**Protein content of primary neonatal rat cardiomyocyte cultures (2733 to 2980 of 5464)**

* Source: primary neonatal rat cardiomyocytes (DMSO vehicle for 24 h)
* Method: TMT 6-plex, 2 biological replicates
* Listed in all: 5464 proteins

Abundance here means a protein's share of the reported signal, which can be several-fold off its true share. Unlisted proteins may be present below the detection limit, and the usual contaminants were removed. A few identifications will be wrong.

2733. B2RZD1_RAT Protein Sec61b (Sec61b)  59 ppm
2734. D4A401_RAT Protein Tex10 (Tex10)  59 ppm
2735. B5DEI0_RAT Pcyox1l protein (Pcyox1l)  59 ppm
2736. D4A914_RAT 5'-3' exoribonuclease 2 (Predicted), isoform CRA_c (Xrn2)  59 ppm
2737. Mitogen-activated protein kinase 8 (Mapk8)  58 ppm
2738. Di-N-acetylchitobiase (Ctbs)  58 ppm
2739. Mitochondrial potassium channel (Ccdc51)  58 ppm
2740. Calcium/calmodulin-dependent protein kinase type 1 (Camk1)  58 ppm
2741. D4A565_RAT NADH dehydrogenase (Ubiquinone) 1 beta subcomplex, 5 (Predicted), isoform CRA_b (Ndufb5)  58 ppm
2742. D4A465_RAT Protein Lamtor2 (Lamtor2)  58 ppm
2743. D4A8N1_RAT Protein Dpm1 (Dpm1)  58 ppm
2744. Cystatin-C (Cst3)  58 ppm
2745. Q5U2R8_RAT Interferon activated gene 204 (Mnda)  58 ppm
2746. Transmembrane emp24 domain-containing protein 2 (Tmed2)  58 ppm
2747. D3ZPP2_RAT Protein Arl8a (Arl8a)  58 ppm
2748. TSC22 domain family protein 4 (Tsc22d4)  58 ppm
2749. Transformer-2 protein homolog beta (Tra2b)  58 ppm
2750. Interleukin enhancer-binding factor 2 (Ilf2)  58 ppm
2751. D4A4U3_RAT Protein Mdp1 (Mdp1)  58 ppm
2752. DNA repair protein XRCC1 (Xrcc1)  58 ppm
2753. RNA-binding protein with serine-rich domain 1 (Rnps1)  58 ppm
2754. Protein FAM210A (Fam210a)  58 ppm
2755. Q2MCP5_RAT Protein Wdr45l (Wdr45b)  58 ppm
2756. STE20/SPS1-related proline-alanine-rich protein kinase (Stk39)  58 ppm
2757. Multivesicular body subunit 12A (Mvb12a)  58 ppm
2758. WD repeat-containing protein 5 (Wdr5)  58 ppm
2759. BOS complex subunit NCLN (Ncln)  58 ppm
2760. Q06C60_RAT BolA-like 1 (E. coli) (Predicted) (Bola1)  58 ppm
2761. D4A2B0_RAT Polymerase (DNA-directed), delta interacting protein 3 (Predicted), isoform CRA_a (Poldip3)  57 ppm
2762. Peroxisomal acyl-coenzyme A oxidase 1 (Acox1)  57 ppm
2763. ADP-ribosylation factor-like protein 3 (Arl3)  57 ppm
2764. G3V6R7_RAT 3-oxoacyl-[acyl-carrier-protein] synthase, mitochondrial (Oxsm)  57 ppm
2765. Q5XIA6_RAT Protein Smpd1 (Smpd1)  57 ppm
2766. F1M3L5_RAT Protein Etl4 (Etl4)  57 ppm
2767. Large ribosomal subunit protein bL17m (Mrpl17)  57 ppm
2768. Septin-5 (Septin5)  57 ppm
2769. Q568Z5_RAT RGD1307526 protein (RGD1307526)  57 ppm
2770. Mitochondrial import inner membrane translocase subunit Tim13 (Timm13)  57 ppm
2771. Protein NDRG4 (Ndrg4)  57 ppm
2772. D4ACM2_RAT MAD2 (Mitotic arrest deficient, homolog)-like 1 (Yeast) (Predicted), isoform CRA_a (Mad2l1)  57 ppm
2773. Glutathione S-transferase LANCL1 (Lancl1)  57 ppm
2774. D3ZH75_RAT AKT1 substrate 1 (Proline-rich) (Predicted), isoform CRA_d (Akt1s1)  57 ppm
2775. ADP-ribose pyrophosphatase, mitochondrial (Nudt9)  57 ppm
2776. Long-chain-fatty-acid--CoA ligase 4 (Acsl4)  57 ppm
2777. DnaJ homolog subfamily C member 25 (Dnajc25)  57 ppm
2778. Calsequestrin-1 (Casq1)  56 ppm
2779. Midkine (Mdk)  56 ppm
2780. D3ZW59_RAT Integrin beta 1 binding protein 2 (Predicted) (Itgb1bp2)  56 ppm
2781. PDZ domain-containing protein GIPC1 (Gipc1)  56 ppm
2782. Diphosphoinositol polyphosphate phosphohydrolase 1 (Nudt3)  56 ppm
2783. D3ZZV1_RAT Mitochondrial import inner membrane translocase subunit TIM16 (Pam16)  56 ppm
2784. Q6PDU2_RAT Mitochondrial ribosomal protein S18A (Mrps18a)  56 ppm
2785. Adaptin ear-binding coat-associated protein 2 (Necap2)  56 ppm
2786. Cysteine desulfurase (Nfs1)  56 ppm
2787. D4ABC4_RAT Protein Smek1 (Smek1)  56 ppm
2788. NAD-dependent protein deacylase sirtuin-5, mitochondrial (Sirt5)  56 ppm
2789. Uridine-cytidine kinase 2 (Uck2)  56 ppm
2790. Alpha-ketoglutarate-dependent dioxygenase FTO (Fto)  56 ppm
2791. Coiled-coil domain-containing protein 50 (Ccdc50)  56 ppm
2792. M0RA19_RAT Protein Eng (Eng)  56 ppm
2793. D4ACF2_RAT Protein Trim21 (Trim21)  56 ppm
2794. Acetoacetyl-CoA synthetase (Aacs)  56 ppm
2795. Large ribosomal subunit protein mL49 (Mrpl49)  56 ppm
2796. Large ribosomal subunit protein uL22m (Mrpl22)  56 ppm
2797. Probable E3 ubiquitin-protein ligase IRF2BPL (Irf2bpl)  56 ppm
2798. SH3 domain-containing kinase-binding protein 1 (Sh3kbp1)  56 ppm
2799. Methionine-R-sulfoxide reductase B2, mitochondrial (Msrb2)  56 ppm
2800. Elongator complex protein 2 (Elp2)  56 ppm
2801. D3ZQX3_RAT Mitochondrial ribosomal protein S12 (Predicted) (Mrps12)  55 ppm
2802. D3ZV37_RAT Protein Cisd3 (Cisd3)  55 ppm
2803. F1MA31_RAT Protein Kdm1a (Kdm1a)  55 ppm
2804. Protein GPR108 (Gpr108)  55 ppm
2805. Cell growth-regulating nucleolar protein (Lyar)  55 ppm
2806. D3ZZW1_RAT Protein Dock1 (Dock1)  55 ppm
2807. Tyrosine-protein kinase Yes (Yes1)  55 ppm
2808. D4A4H5_RAT Protein Sdf2 (Sdf2)  55 ppm
2809. Glia maturation factor beta (Gmfb)  55 ppm
2810. Leukocyte surface antigen CD47 (Cd47)  55 ppm
2811. Ribosome-releasing factor 2, mitochondrial (Gfm2)  55 ppm
2812. Kinesin-like protein KIF2A (Kif2a)  55 ppm
2813. Serine/arginine-rich splicing factor 9 (Srsf9)  55 ppm
2814. Glutathione reductase (Gsr)  55 ppm
2815. Fatty acid desaturase 3 (Fads3)  55 ppm
2816. Calcium-transporting ATPase type 2C member 1 (Atp2c1)  55 ppm
2817. D3ZDU2_RAT Protein Rptor (Rptor)  55 ppm
2818. Protein O-glucosyltransferase 1 (Poglut1)  55 ppm
2819. Vacuolar protein sorting-associated protein 33B (Vps33b)  54 ppm
2820. D3ZJ01_RAT Protein RGD1307235 (RGD1307235)  54 ppm
2821. Paired box protein Pax-9 (Pax9)  54 ppm
2822. Serine palmitoyltransferase 2 (Sptlc2)  54 ppm
2823. WD repeat-containing protein 44 (Wdr44)  54 ppm
2824. KIF-binding protein (Kifbp)  54 ppm
2825. D3ZML4_RAT Protein Trabd (Trabd)  54 ppm
2826. Alpha-1-inhibitor 3 (A1i3)  54 ppm
2827. F1LQ82_RAT E3 ubiquitin-protein ligase NEDD4 (Nedd4)  54 ppm
2828. UDP-glucuronosyltransferase 1A1 (Ugt1a1)  54 ppm
2829. Mitochondrial antiviral-signaling protein (Mavs)  54 ppm
2830. Large ribosomal subunit protein mL38 (Mrpl38)  54 ppm
2831. Mitochondrial fission 1 protein (Fis1)  54 ppm
2832. Q99JC6_RAT Protein Tapbp (Tapbp)  54 ppm
2833. D3ZPW7_RAT Glutathione peroxidase (Gpx8)  54 ppm
2834. Cytochrome c oxidase subunit 7B, mitochondrial (Cox7b)  54 ppm
2835. Arginine and glutamate-rich protein 1 (Arglu1)  54 ppm
2836. (3R)-3-hydroxyacyl-CoA dehydrogenase (Hsd17b8)  54 ppm
2837. Putative monooxygenase p33MONOX (P33monox)  54 ppm
2838. Q5U3Y2_RAT Protein Smarcd3 (Smarcd3)  54 ppm
2839. D4A8T3_RAT Coatomer protein complex, subunit zeta 1 (Predicted) (Copz1)  54 ppm
2840. MICAL-like protein 2 (Micall2)  54 ppm
2841. Q5FVC5_RAT Poliovirus receptor-related 2 (Pvrl2)  54 ppm
2842. Q32KK2_RAT Arylsulfatase A (Arsa)  54 ppm
2843. D4A1U8_RAT Protein AW551984 (RGD1311744)  54 ppm
2844. B2RZB5_RAT Chromatin modifying protein 2A (Chmp2a)  54 ppm
2845. D3ZCA0_RAT Proline synthetase co-transcribed (Predicted) (Prosc)  54 ppm
2846. D4AEL2_RAT Protein Golm1 (Golm1)  54 ppm
2847. Diphosphomevalonate decarboxylase (Mvd)  53 ppm
2848. F1MAC0_RAT Protein Ifi47 (Ifi47)  53 ppm
2849. B5DEL8_RAT NADH dehydrogenase (Ubiquinone) Fe-S protein 5 (Ndufs5)  53 ppm
2850. Calcineurin B homologous protein 1 (Chp1)  53 ppm
2851. F1M6E5_RAT Protein Nacad (Nacad)  53 ppm
2852. Serine/threonine-protein kinase Nek7 (Nek7)  53 ppm
2853. N-acetylgalactosamine kinase (Galk2)  53 ppm
2854. F7EVC6_RAT Protein Hebp1 (Hebp1)  53 ppm
2855. D4AAT4_RAT Protein Snrpf (Snrpf)  53 ppm
2856. Complement C4 (C4)  53 ppm
2857. BRISC and BRCA1-A complex member 2 (Babam2)  53 ppm
2858. M0RCH6_RAT Protein LOC100359642 (LOC100359642)  53 ppm
2859. Tyrosine-protein phosphatase non-receptor type substrate 1 (Sirpa)  53 ppm
2860. Tyrosine-protein kinase Fyn (Fyn)  53 ppm
2861. G3V982_RAT Engulfment and cell motility 2, ced-12 homolog (C. elegans), isoform CRA_b (Elmo2)  53 ppm
2862. Ribosyldihydronicotinamide dehydrogenase [quinone] (Nqo2)  53 ppm
2863. Parafibromin (Cdc73)  53 ppm
2864. F7F379_RAT Armadillo repeat containing 1 (Predicted), isoform CRA_b (Armc1)  53 ppm
2865. G3V985_RAT Protein Sco1 (Sco1)  53 ppm
2866. Ribosome biogenesis protein WDR12 (Wdr12)  52 ppm
2867. F1M470_RAT Protein Eif4e2 (Eif4e2)  52 ppm
2868. D4ADS9_RAT Protein Efr3a (Efr3a)  52 ppm
2869. Q498C9_RAT Protein Zfp207 (Zfp207)  52 ppm
2870. E9PU11_RAT Protein Ythdf2 (Ythdf2)  52 ppm
2871. F1LPG2_RAT Protein Dock8 (Dock8)  52 ppm
2872. Isochorismatase domain-containing protein 1 (Isoc1)  52 ppm
2873. Glutathione peroxidase 3 (Gpx3)  52 ppm
2874. [F-actin]-monooxygenase MICAL1 (Mical1)  52 ppm
2875. F1LQ22_RAT Protein Use1 (Use1)  52 ppm
2876. Alpha-mannosidase 2C1 (Man2c1)  52 ppm
2877. ADP-ribosylation factor-like protein 2 (Arl2)  52 ppm
2878. Immunoglobulin-binding protein 1 (Igbp1)  52 ppm
2879. Vacuolar protein-sorting-associated protein 36 (Vps36)  52 ppm
2880. F1M392_RAT Protein Limch1 (Limch1)  52 ppm
2881. Mitochondrial import inner membrane translocase subunit Tim8 A (Timm8a)  52 ppm
2882. G3V7K5_RAT Protein Npc1 (Npc1)  52 ppm
2883. ER membrane protein complex subunit 3 (Emc3)  52 ppm
2884. Ribonucleoside-diphosphate reductase subunit M2 (Rrm2)  52 ppm
2885. Fatty acid CoA ligase Acsl3 (Acsl3)  52 ppm
2886. Lysophospholipid acyltransferase 5 (Lpcat3)  52 ppm
2887. Serine/threonine-protein phosphatase CPPED1 (Cpped1)  52 ppm
2888. M0R9L3_RAT Sorting nexin (Snx9)  52 ppm
2889. Galactose mutarotase (Galm)  52 ppm
2890. Golgi reassembly-stacking protein 1 (Gorasp1)  52 ppm
2891. Cyclic GMP-AMP phosphodiesterase SMPDL3A (Smpdl3a)  52 ppm
2892. Q5FVF3_RAT Golgi associated, gamma adaptin ear containing, ARF binding protein 1 (Gga1)  52 ppm
2893. Translation initiation factor eIF2B subunit alpha (Eif2b1)  52 ppm
2894. F1M6V0_RAT Protein Nbeal1 (RGD1311357)  52 ppm
2895. Glutamine--fructose-6-phosphate aminotransferase [isomerizing] 2 (Gfpt2)  52 ppm
2896. Q76GL9_RAT Neutral amino acid transporter ASCT1 (Slc1a4)  52 ppm
2897. Protein cordon-bleu (Cobl)  52 ppm
2898. D3ZQ40_RAT Glyceraldehyde-3-phosphate dehydrogenase (D3ZQ40)  51 ppm
2899. D4A8H5_RAT Protein Ppp4r2 (Ppp4r2)  51 ppm
2900. Mammalian ependymin-related protein 1 (Epdr1)  51 ppm
2901. Putative phospholipase B-like 2 (Plbd2)  51 ppm
2902. Calcium-independent phospholipase A2-gamma (Pnpla8)  51 ppm
2903. Protein LZIC (Lzic)  51 ppm
2904. D4A6C9_RAT Protein Tom1l2 (Tom1l2)  51 ppm
2905. D4ABK7_RAT Heterogeneous nuclear ribonucleoprotein H3 (2H9) (Predicted), isoform CRA_c (Hnrnph3)  51 ppm
2906. Paralemmin-1 (Palm)  51 ppm
2907. 5'-nucleotidase domain-containing protein 2 (Nt5dc2)  51 ppm
2908. F1M175_RAT Protein Cog5 (Cog5)  51 ppm
2909. D4A5R3_RAT Protein Ahdc1 (Ahdc1)  51 ppm
2910. M0RC57_RAT Protein unc-45 homolog A (Smap1)  51 ppm
2911. F1M9B2_RAT Insulin-like growth factor binding protein 7, isoform CRA_b (Igfbp7)  51 ppm
2912. 1-acyl-sn-glycerol-3-phosphate acyltransferase delta (Agpat4)  51 ppm
2913. D3ZMJ1_RAT Protein LOC100912233 (LOC682856)  51 ppm
2914. D4A3V2_RAT NADH dehydrogenase [ubiquinone] 1 alpha subcomplex subunit 6 (Ndufa6)  51 ppm
2915. Alpha-2-HS-glycoprotein (Ahsg)  51 ppm
2916. Q5U214_RAT Protein Snrpa (Snrpa)  51 ppm
2917. D3ZN50_RAT Protein Nhsl1 (Nhsl1)  51 ppm
2918. D3Z8C7_RAT Protein Wdr48 (Wdr48)  51 ppm
2919. F1MA59_RAT Protein Col4a1 (Col4a1)  51 ppm
2920. A0JN29_RAT Limb and neural patterns (Lnp)  51 ppm
2921. Proteasome subunit beta type-8 (Psmb8)  51 ppm
2922. Enoyl-[acyl-carrier-protein] reductase, mitochondrial (Mecr)  51 ppm
2923. D3ZL86_RAT HEAT repeat containing 1 (Predicted) (Heatr1)  51 ppm
2924. Hsp90 co-chaperone Cdc37-like 1 (Cdc37l1)  51 ppm
2925. Cleavage and polyadenylation specificity factor subunit 5 (Nudt21)  51 ppm
2926. D3ZZ51_RAT Protein Prrc2b (Prrc2b)  51 ppm
2927. Mannose-1-phosphate guanylyltransferase regulatory subunit alpha (Gmppa)  50 ppm
2928. D3ZHG4_RAT Oxysterol-binding protein (Osbp2)  50 ppm
2929. B5DFL7_RAT Protein Sema3c (Sema3c)  50 ppm
2930. D4AC65_RAT Protein Selrc1 (Selrc1)  50 ppm
2931. Q5PQZ9_RAT NADH dehydrogenase [ubiquinone] 1 subunit C2 (Ndufc2)  50 ppm
2932. M0RBD0_RAT Protein Iqsec1 (Iqsec1)  50 ppm
2933. D4A9W3_RAT Protein RGD1311756 (RGD1311756)  50 ppm
2934. Copper-transporting ATPase 1 (Atp7a)  50 ppm
2935. Q4KLM7_RAT Protein Specc1 (Specc1)  50 ppm
2936. F1M9C0_RAT Protein Mapkapk2 (Mapkapk2)  50 ppm
2937. G3V9T2_RAT Protein Tmf1 (Tmf1)  50 ppm
2938. M0R6T1_RAT Protein Tatdn1 (Tatdn1)  50 ppm
2939. E3 ubiquitin-protein ligase BRE1B (Rnf40)  50 ppm
2940. F1M5Z5_RAT Anoctamin (Ano6)  50 ppm
2941. A1A5R2_RAT G protein-coupled receptor, family C, group 5, member A (Gprc5a)  50 ppm
2942. D4A567_RAT Protein Bub3 (Bub3)  50 ppm
2943. D3ZZW2_RAT Protein LOC100910678 (LOC100910678)  50 ppm
2944. Sortilin (Sort1)  50 ppm
2945. Nucleoporin NUP35 (Nup35)  50 ppm
2946. Palmitoyl-protein thioesterase ABHD10, mitochondrial (Abhd10)  50 ppm
2947. M0R5H9_RAT Uncharacterized protein (M0R5H9)  50 ppm
2948. F1LQ00_RAT Protein Col5a2 (Col5a2)  50 ppm
2949. Enolase-phosphatase E1 (Enoph1)  50 ppm
2950. D3ZJB8_RAT Ariadne homolog 2 (Drosophila) (Predicted), isoform CRA_a (Arih2)  50 ppm
2951. M0R4L6_RAT PET112-like (Yeast) (Predicted), isoform CRA_b (Pet112l)  50 ppm
2952. Nuclear pore complex protein Nup50 (Nup50)  49 ppm
2953. Large ribosomal subunit protein uL14m (Mrpl14)  49 ppm
2954. D3ZVL1_RAT Protein LOC100912115 (LOC100912115)  49 ppm
2955. M0R557_RAT Protein Cmya5 (Cmya5)  49 ppm
2956. Leucine-rich repeat-containing protein 4B (Lrrc4b)  49 ppm
2957. Coronin-1A (Coro1a)  49 ppm
2958. Q6AY18_RAT Protein Sar1a (Sar1a)  49 ppm
2959. G3V8V4_RAT Longevity assurance homolog 2 (S. cerevisiae) (Cers2)  49 ppm
2960. D3ZBL6_RAT Protein Nup160 (Nup160)  49 ppm
2961. NADP-retinol dehydrogenase (Rdh11)  49 ppm
2962. G3V6N2_RAT Protein Tmed4 (Tmed4)  49 ppm
2963. E9PTF9_RAT Protein Wasf2 (Wasf2)  49 ppm
2964. Small nuclear ribonucleoprotein-associated protein N (Snrpn)  49 ppm
2965. Galactose-1-phosphate uridylyltransferase (Galt)  49 ppm
2966. Oligoribonuclease, mitochondrial (Rexo2)  49 ppm
2967. D3ZZB0_RAT Protein Dip2c (Dip2c)  49 ppm
2968. Q5XIW0_RAT Protein LOC100362432 (Timm23)  49 ppm
2969. cAMP-regulated phosphoprotein 19 (Arpp19)  49 ppm
2970. Protein TANC1 (Tanc1)  49 ppm
2971. G3V7T3_RAT Pantothenate kinase 4 (Pank4)  49 ppm
2972. D4A899_RAT Protein Vps13a (Vps13a)  49 ppm
2973. BAG family molecular chaperone regulator 5 (Bag5)  48 ppm
2974. M0RAA6_RAT Uncharacterized protein (M0RAA6)  48 ppm
2975. D4A7I6_RAT Protein RGD1309995 (RGD1309995)  48 ppm
2976. Transforming growth factor beta-2 proprotein (Tgfb2)  48 ppm
2977. Cytokine-like nuclear factor N-PAC (Glyr1)  48 ppm
2978. Ceruloplasmin (Cp)  48 ppm
2979. B0BN55_RAT Uroporphyrinogen decarboxylase (Urod)  48 ppm
2980. Nuclear factor 1 A-type (Nfia)  48 ppm